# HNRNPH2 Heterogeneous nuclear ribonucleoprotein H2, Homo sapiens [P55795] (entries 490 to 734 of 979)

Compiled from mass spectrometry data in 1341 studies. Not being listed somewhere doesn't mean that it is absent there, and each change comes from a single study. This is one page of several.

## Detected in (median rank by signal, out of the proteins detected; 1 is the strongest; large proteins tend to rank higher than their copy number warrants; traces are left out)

• HGEK-16 gingival keratinocytes (Homo sapiens with Aggregatibacter aphrophilus with Aggregatibacter actinomycetemcomitans)  rank 1200 of 3300 (1 study)
• PC-3 cells  rank 1700 of 6600 (8 studies, middle half 1200 to 2000)
• KG-1a cells  rank 1700 of 6000 (1 study)
• Jurkat cells  rank 1700 of 6200 (17 studies, middle half 1500 to 2400)
• MOLT-16 cells  rank 1200 of 3400 (1 study)
• induced hepatocytes  rank 1600 of 5900 (1 study)
• patient-derived tumoroids  rank 1800 of 6600 (1 study)
• PSN1 cells  rank 2000 of 8900 (1 study)
• KM12 cells  rank 1600 of 5500 (2 studies, 240 to 3000)
• HBLAK cells  rank 1100 of 2400 (1 study)
• olfactory neuroepithelial cells  rank 1200 of 2900 (1 study)
• Huh-7 Lunet cells  rank 1100 of 2700 (1 study)
• primary hepatocytes  rank 1500 of 4900 (3 studies, 900 to 2200)
• microglia  rank 1800 of 7200 (1 study)
• THP-1 cells  rank 1500 of 4600 (18 studies, middle half 800 to 1700)
• air-liquid interface bronchial epithelial cultures (Homo sapiens with Rhinovirus C)  rank 950 of 1900 (1 study)
• sputum  rank 1000 of 2200 (2 studies)
• breast  rank 1100 of 2600 (5 studies, 310 to 2200)
• teratoma  rank 1300 of 3400 (1 study)
• SUP-T1 cells  rank 1100 of 2700 (2 studies, 970 to 1300)
• MDA-MB-436 cells  rank 880 of 1600 (1 study)
• cervical squamous cell carcinoma cells  rank 1700 of 6300 (1 study)
• nasal epithelium ALI culture  rank 1400 of 4300 (1 study)
• HPB-ALL cells  rank 1200 of 3200 (1 study)
• NCI-H838 cells  rank 1200 of 3100 (1 study)
• COR-L24 cells  rank 2000 of 8500 (1 study)
• RC-K8 cells  rank 1900 of 7800 (1 study)
• glomerulus  rank 940 of 1900 (3 studies, 860 to 2100)
• Ramos cells  rank 1600 of 5500 (4 studies, 790 to 4200)
• adrenal medulla  rank 1100 of 2400 (1 study)
• SKM-1 cells  rank 1700 of 6000 (1 study)
• LNCaP-abl cells  rank 960 of 1900 (1 study)
• BPH1 cells  rank 880 of 1600 (1 study)
• foreskin fibroblasts  rank 1600 of 5100 (2 studies, 860 to 2300)
• aortic valve  rank 1400 of 3800 (1 study)
• BeWo b30 cells  rank 1400 of 4000 (1 study)
• KG-1 cells  rank 1700 of 6000 (1 study)
• PL-21 cells  rank 1700 of 5700 (1 study)
• U251 cells  rank 1600 of 5400 (3 studies, 850 to 1900)
• gastric tumor tissue immune cells  rank 900 of 1600 (1 study)
• OCI-AML3 cells  rank 1500 of 4300 (3 studies, 1300 to 1700)
• iPSC-derived neural stem cells (Homo sapiens with Dengue virus)  rank 870 of 1500 (1 study)
• ME-1 cells  rank 1700 of 5800 (1 study)
• heart  rank 1200 of 2800 (5 studies, 650 to 1700)
• iPSC-derived neural stem cells  rank 870 of 1500 (1 study)
• KURAMOCHI cells  rank 1600 of 5100 (1 study)
• PLB-985 cells  rank 1700 of 5900 (1 study)
• 786-O cells  rank 1000 of 2200 (1 study)
• oral squamous cell carcinoma  rank 1500 of 4600 (1 study)
• nasal epithelium ALI culture (Homo sapiens with Severe acute respiratory syndrome coronavirus 2)  rank 1500 of 4300 (1 study)
• SET-2 cells  rank 1700 of 5900 (1 study)
• QH cells  rank 1300 of 3500 (1 study)
• OV231 cells  rank 1900 of 7200 (1 study)
• MRC-5 cells (Homo sapiens with Simian adenovirus Y25 with Severe acute respiratory syndrome coronavirus 2)  rank 1700 of 5900 (1 study)
• bone marrow mesenchymal stromal cells  rank 1600 of 4800 (2 studies, 1000 to 2100)
• keratinocytes  rank 1500 of 4100 (6 studies, 1000 to 1900)
• alveolar type 2 epithelial cells  rank 1200 of 2600 (1 study)
• PEO1 cells  rank 1800 of 6300 (1 study)
• astrocytes  rank 1400 of 4000 (3 studies, 1100 to 2200)
• skin-derived mast cells  rank 1500 of 4100 (1 study)
• HUVEC-CS cells  rank 1800 of 5900 (1 study)
• SK-BR-3 cells  rank 1500 of 4500 (2 studies, 1400 to 1700)
• Mono-Mac-6 cells  rank 1800 of 6000 (1 study)
• MM6 cells  rank 1800 of 5900 (1 study)
• THP-1 macrophages  rank 1400 of 4000 (10 studies, middle half 840 to 2000)
• WI-38 cells  rank 1200 of 2500 (1 study)
• EOL-1 cells  rank 1800 of 5900 (1 study)
• SF188 cells  rank 1200 of 2800 (1 study)
• UM-UC-3 cells  rank 1700 of 5200 (1 study)
• MEL202 R625G-DEG cells  rank 2100 of 7900 (1 study)
• myoblasts (Homo sapiens with Zika virus)  rank 1300 of 3300 (1 study)
• PANC-1 and stellate cell co-culture  rank 1100 of 2200 (1 study)
• MDA-MB-468 cells  rank 1700 of 5600 (5 studies, 1300 to 3800)
• DU145 cells  rank 1800 of 6200 (2 studies, 1600 to 2100)
• HFF-1 cells (Homo sapiens with Human betaherpesvirus 5)  rank 1700 of 5100 (1 study)
• Huh7 cells (Homo sapiens with Zika virus)  rank 990 of 1800 (1 study)
• A-498 cells  rank 1700 of 5300 (2 studies, 1200 to 2200)
• B-ALL cells  rank 1000 of 1800 (1 study)
• SaOS-2 cells  rank 1700 of 5400 (2 studies, 530 to 2900)
• hepatocyte spheroids  rank 1300 of 3200 (3 studies, 1100 to 2300)
• BT-20 cells  rank 1800 of 6000 (2 studies, 1700 to 1900)
• colorectal adenoma  rank 1700 of 5200 (2 studies, 1600 to 1800)
• brainstem  rank 1500 of 4000 (1 study)
• HepAD38 cells  rank 1600 of 4400 (1 study)
• CFPAC-1 cells  rank 1100 of 2200 (2 studies, 950 to 1300)
• podocytes  rank 1300 of 2900 (1 study)
• cultured adipocytes  rank 1800 of 6000 (1 study)
• right atrial appendage  rank 1500 of 3900 (1 study)
• fibroblasts (Homo sapiens with human cytomegalovirus)  rank 1900 of 6600 (1 study)
• iPSC-derived neuronal cells  rank 2100 of 7600 (1 study)
• Capan-2 cells  rank 1200 of 2400 (3 studies, 810 to 1300)
• HEL92.1.7 cells  rank 1800 of 5800 (1 study)
• Hs 766T cells  rank 1200 of 2400 (2 studies, 930 to 1400)
• amygdala  rank 990 of 1700 (1 study)
• UPMM3 cells  rank 1400 of 3200 (1 study)
• hepatocytes  rank 1500 of 4100 (7 studies, 1100 to 1700)
• bladder cancer cell lines  rank 1700 of 4900 (1 study)
• CD4+CCR6+ T cells  rank 1700 of 5000 (1 study)
• OCI-AML5 cells  rank 1900 of 5900 (1 study)
• A549 cells (Homo sapiens with Influenza B virus)  rank 1800 of 5300 (1 study)
• SKOV3-IP1 cells  rank 1900 of 6300 (1 study)
• aortic smooth muscle cells  rank 1800 of 5300 (1 study)
• peripheral blood mononuclear cells  rank 1900 of 5900 (5 studies, 710 to 3900)
• prostate tumor xenograft  rank 950 of 1500 (1 study)
• dental pulp stem cells  rank 1600 of 4400 (1 study)
• UPMD2 cells  rank 1400 of 3200 (1 study)
• synovial fibroblasts  rank 1900 of 6000 (1 study)
• SD-1 cells  rank 1900 of 5700 (1 study)
• dermis  rank 1200 of 2500 (2 studies, 1200 to 1300)
• HaCaT cells (Homo sapiens with Human alphaherpesvirus 1)  rank 2000 of 6600 (1 study)
• subcutaneous adipose tissue  rank 1500 of 3600 (2 studies, 1100 to 1900)
• JeKo-1 cells  rank 1800 of 5500 (1 study)
• left ventricle myocardium  rank 1300 of 2800 (1 study)
• NT2-D1 cells  rank 1700 of 4800 (1 study)
• HPAC cells  rank 1600 of 4100 (2 studies, 1000 to 2100)
• menstrual blood-derived mesenchymal stem cells  rank 890 of 1300 (1 study)
• esophageal epithelium  rank 1200 of 2500 (1 study)
• sonicate fluid  rank 1300 of 2700 (1 study)
• femoral artery  rank 1500 of 3600 (1 study)
• neuroblastoma cells  rank 1600 of 3800 (1 study)
• tear fluid  rank 1300 of 2800 (2 studies, 1300 to 1400)
• 22Rv1 cells  rank 1800 of 5100 (9 studies, middle half 1200 to 2000)
• HCT-15 cells  rank 1900 of 5900 (2 studies, 700 to 3200)
• CaOV3 cells  rank 1800 of 5000 (1 study)
• MCF7 and T47D cells  rank 2200 of 7400 (1 study)
• T24 cells  rank 1700 of 4400 (4 studies, 790 to 2600)
• pheochromocytoma cells  rank 1500 of 3600 (1 study)
• MCF10A cells  rank 1800 of 4900 (8 studies, middle half 960 to 2000)
• T47D cells  rank 1800 of 4800 (7 studies, 710 to 3100)
• iPSC-derived retinal pigment epithelium  rank 2200 of 7600 (1 study)
• SW480 and SW620 cells  rank 1500 of 3700 (1 study)
• UMRC-2 cells  rank 1300 of 2400 (1 study)
• ERα-CALUX cells  rank 1800 of 4700 (1 study)
• differentiated neurons  rank 1500 of 3200 (1 study)
• spleen  rank 1500 of 3200 (1 study)
• HFF-1 cells  rank 1800 of 4700 (4 studies, 1300 to 2300)
• melanoma tumor  rank 1400 of 2700 (1 study)
• SK-N-BE(2) cells (Homo sapiens with Human alphaherpesvirus 3)  rank 1900 of 5600 (1 study)
• liver  rank 1800 of 4700 (19 studies, middle half 1300 to 2000)
• RPE1 cells  rank 1600 of 3800 (4 studies, 880 to 2500)
• gingival fibroblasts (Homo sapiens with Human alphaherpesvirus 1)  rank 1900 of 5200 (1 study)
• iris  rank 1400 of 2800 (1 study)
• gastric tumor stroma  rank 1000 of 1500 (1 study)
• colon mucosa  rank 1600 of 3700 (4 studies, 1100 to 2300)
• hematopoietic stem cells  rank 1500 of 3500 (1 study)
• K029A cells  rank 2100 of 6600 (1 study)
• VM-Cub-1 cells  rank 1300 of 2400 (1 study)
• H226 cells  rank 1500 of 3100 (1 study)
• NIH:OVCAR-3 cells  rank 1900 of 4900 (1 study)
• BLM cells  rank 2300 of 7700 (1 study)
• JSQ-3 cells  rank 1500 of 3300 (1 study)
• HFFF-TERT fibroblasts (Homo sapiens with Human betaherpesvirus 5)  rank 2200 of 7000 (2 studies, 1600 to 2800)
• MOLT-4 cells  rank 2000 of 5600 (2 studies, 1600 to 2400)
• EA.hy926 cells  rank 2400 of 7900 (2 studies, 1100 to 3600)
• HepaRG cells  rank 1300 of 2200 (3 studies, 1200 to 1300)
• PC-3 and PC-3M cells  rank 1400 of 2600 (1 study)
• LN-18 cells  rank 1300 of 2300 (1 study)
• lung microvascular endothelial cells  rank 1800 of 4600 (1 study)
• SK-MEL-28 cells  rank 2800 of 11000 (1 study)
• NT2 cells  rank 2100 of 6100 (2 studies, 1300 to 3000)
• left ventricle  rank 1900 of 5000 (5 studies, 1400 to 2500)
• HFFF-TERT fibroblasts  rank 2200 of 6900 (2 studies, 2200 to 2300)
• skeletal muscle myotubes  rank 1600 of 3400 (2 studies, 1400 to 1800)
• internal thoracic artery endothelial cells  rank 1500 of 3000 (1 study)
• iPSC-derived cardioids  rank 1800 of 4600 (1 study)
• NUGC cells  rank 1300 of 2200 (1 study)
• iPS cells  rank 1700 of 3800 (4 studies, 1200 to 3300)
• bone marrow stromal stem cells  rank 1700 of 3700 (1 study)
• C3A cells  rank 1600 of 3400 (1 study)
• telencephalic organoids  rank 2100 of 5900 (1 study)
• PL45 cells  rank 1400 of 2500 (1 study)
• Huh7 cells (Homo sapiens with Poliovirus)  rank 1200 of 1800 (1 study)
• fibroblastic foci  rank 1200 of 2000 (2 studies, 890 to 1600)
• bone marrow plasma cells  rank 2000 of 4900 (2 studies, 900 to 3000)
• mitral valve  rank 1500 of 3000 (1 study)
• rectal cancer  rank 1800 of 4000 (1 study)
• hTERT-BJ-5ta fibroblasts  rank 1400 of 2300 (1 study)
• UPMM2 cells  rank 1500 of 3000 (1 study)
• THP-1 cells (Homo sapiens with Semliki Forest virus)  rank 2000 of 4900 (1 study)
• MRC-5 cells  rank 1700 of 3500 (3 studies, 670 to 1700)
• SUM159PT cells  rank 2100 of 5600 (5 studies, 1300 to 3800)
• SW1463 cells  rank 2600 of 8600 (1 study)
• lung alveoli  rank 1200 of 1700 (1 study)
• SNU-C5 cells (Homo sapiens with Escherichia coli)  rank 2700 of 9100 (1 study)
• left atrium  rank 2100 of 5300 (1 study)
• HFFF-TERT fibroblasts (Homo sapiens with Vaccinia virus)  rank 2400 of 6900 (2 studies)
• platelets  rank 1600 of 3100 (1 study)
• hippocampus  rank 1800 of 4200 (3 studies, 1200 to 2100)
• SK-MEL-2 cells  rank 2300 of 6600 (1 study)
• RCC4 cells  rank 2300 of 6300 (1 study)
• honeycomb cyst airway  rank 1700 of 3500 (1 study)
• midbrain organoids  rank 1900 of 4400 (2 studies, 1300 to 2600)
• pancreatic tumor epithelium  rank 1600 of 3200 (1 study)
• C1R cells  rank 1400 of 2200 (1 study)
• fibroblasts (Homo sapiens with Human betaherpesvirus 5)  rank 2400 of 6900 (1 study)
• pelvis  rank 2200 of 5400 (1 study)
• UT-7 cells  rank 2300 of 5900 (1 study)
• T cells  rank 1900 of 4000 (5 studies, 730 to 2800)
• dermal microvascular endothelial cells  rank 2400 of 6700 (2 studies, 1700 to 3100)
• cerebral cortex  rank 2200 of 5500 (4 studies, 1200 to 2500)
• low-grade serous ovarian carcinoma cell lines  rank 2200 of 5500 (1 study)
• bone marrow mesenchymal stem cells  rank 2200 of 5500 (2 studies, 1800 to 2600)
• SNU-C5 cells  rank 2600 of 8000 (1 study)
• SCC61 cells  rank 1700 of 3300 (1 study)
• Huh7 cells (Homo sapiens with SARS coronavirus)  rank 2400 of 6500 (1 study)
• OVCAR-8 cells  rank 2300 of 6000 (3 studies, 850 to 3700)
• adipocytes  rank 1800 of 3700 (2 studies, 1100 to 2500)
• cancer cell lines  rank 2500 of 6900 (2 studies, 690 to 4300)
• SCC13 cells  rank 2000 of 4400 (1 study)
• intracellular in epithelial cells (Pseudomonas aeruginosa with Homo sapiens)  rank 1900 of 4200 (1 study)
• tumor interstitial fluid  rank 1400 of 2200 (1 study)
• Kasumi-1 cells  rank 2000 of 4500 (3 studies, 1100 to 2300)
• dermal lymphatic endothelial cells  rank 2000 of 4600 (1 study)
• HEK293A cells  rank 2000 of 4400 (1 study)
• right atrium  rank 2200 of 5200 (2 studies, 2100 to 2300)
• OE19 cells  rank 1700 of 3200 (1 study)
• RS4;11 cells  rank 2300 of 5800 (1 study)
• EGI-1 cells  rank 2300 of 5800 (1 study)
• imBMEP-A cells  rank 1800 of 3500 (1 study)
• OKF6/TERT1 cells  rank 2000 of 4100 (1 study)
• colon goblet cells  rank 2500 of 6800 (1 study)
• HFFF-TERT fibroblasts (Homo sapiens with human cytomegalovirus)  rank 2300 of 5800 (1 study)
• tumor pericytes  rank 2300 of 5600 (1 study)
• mesangial cells  rank 2500 of 6800 (1 study)
• heart left ventricle  rank 2000 of 4300 (4 studies, 1300 to 2800)
• exocrine pancreas parenchyma  rank 1500 of 2500 (1 study)
• differentiated neural progenitor cells  rank 2400 of 5900 (1 study)
• CD4+ CAR-T cells  rank 2200 of 5100 (1 study)
• BxPC-3 cells  rank 1800 of 3300 (3 studies, 1200 to 1800)
• adipose tissue mast cells  rank 1700 of 3000 (1 study)
• vertebra  rank 2400 of 5700 (1 study)
• CHLA-266 cells  rank 1700 of 2700 (1 study)
• ovarian clear cell carcinoma cells  rank 2500 of 6100 (1 study)
• MKN cells  rank 1500 of 2200 (1 study)
• SU.86.86 cells  rank 2800 of 7900 (1 study)
• Burkitt lymphoma tumor  rank 2200 of 4900 (1 study)
• MDA-MB-415 cells  rank 2000 of 4000 (1 study)
• soleus muscle  rank 2200 of 4700 (2 studies, 1400 to 2900)
• brain microvascular endothelial cells  rank 2300 of 5100 (4 studies, 2100 to 2600)
• epithelial cells  rank 1700 of 2900 (1 study)
• glioblastoma tumor  rank 1800 of 3100 (1 study)
• triple-negative breast cancer cells  rank 1500 of 2300 (1 study)
• liver spheroids  rank 2000 of 3700 (2 studies, 770 to 3200)
• mammary epithelial and breast cancer cell lines  rank 2100 of 4300 (1 study)
• skeletal muscle fibers  rank 1600 of 2300 (2 studies, 1500 to 1700)